**Canis lupus TUBB – Tubulin beta chain [E2QSF4]**

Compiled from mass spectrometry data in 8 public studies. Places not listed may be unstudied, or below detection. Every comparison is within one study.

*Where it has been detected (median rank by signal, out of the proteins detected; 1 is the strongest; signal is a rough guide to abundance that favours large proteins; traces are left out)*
* endothelial colony-forming cells; #37 of 7200 (1 study)
* mammary tumor; #170 of 2000 (1 study)
* mammary gland stroma; #75 of 160 (1 study)

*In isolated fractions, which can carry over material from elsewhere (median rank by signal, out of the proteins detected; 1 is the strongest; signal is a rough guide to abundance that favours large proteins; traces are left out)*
* jejunum, mucus; #56 of 3500 (1 study)
* adipose-derived mesenchymal stem cells, culture medium; #23 of 400 (1 study)
* duodenum, mucus; #72 of 3300 (1 study)
* distal colon, mucus; #77 of 3600 (1 study)
* MDCK cells, extracellular vesicles; #32 of 570 (1 study)
* proximal colon, mucus; #91 of 3200 (1 study)
* dog uterine stromal cells, extracellular vesicles; #91 of 2200 (1 study)
* ileum, mucus; #120 of 3100 (1 study)
* cecum, mucus; #340 of 2700 (1 study)
* cerebrospinal fluid, extracellular vesicles; #320 of 1300 (1 study)

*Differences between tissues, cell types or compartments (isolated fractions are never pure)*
* SEC fraction 3 (EV-enriched) vs intact CSF, in pooled cerebrospinal fluid from dogs: 56-fold higher (n=3)
* SEC fraction 3 vs SEC fraction 4, in pooled cerebrospinal fluid from dogs: 2.7-fold higher (n=3)
* SEC fraction 3 vs SEC fraction 5, in pooled cerebrospinal fluid from dogs: 2.7-fold higher (n=3)